**GMPS – GMP synthase (glutamine-hydrolyzing) in Macaca fascicularis [A0A2K5X3Y3]**

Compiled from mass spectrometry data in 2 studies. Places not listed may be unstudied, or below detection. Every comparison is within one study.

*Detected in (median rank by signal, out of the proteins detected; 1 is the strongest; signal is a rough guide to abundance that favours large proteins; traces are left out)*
cerebral cortex	no. 1500 of 5300 (1 study)
spinal cord	no. 2000 of 5200 (1 study)

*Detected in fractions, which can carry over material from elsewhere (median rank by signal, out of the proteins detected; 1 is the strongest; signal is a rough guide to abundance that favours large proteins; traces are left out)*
cerebral cortex, synaptosomes	no. 730 of 7900 (1 study)